**DZANK1, Double zinc ribbon and ankyrin repeat domains 1 in Sus scrofa**

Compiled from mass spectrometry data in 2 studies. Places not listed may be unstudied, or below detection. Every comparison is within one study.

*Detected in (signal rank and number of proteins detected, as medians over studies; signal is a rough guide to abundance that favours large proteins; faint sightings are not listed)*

* cerebral cortex: rank 1300 of 4600 (1 study)
* caudate nucleus: rank 1700 of 5100 (1 study)
* pituitary gland: rank 4100 of 6400 (1 study)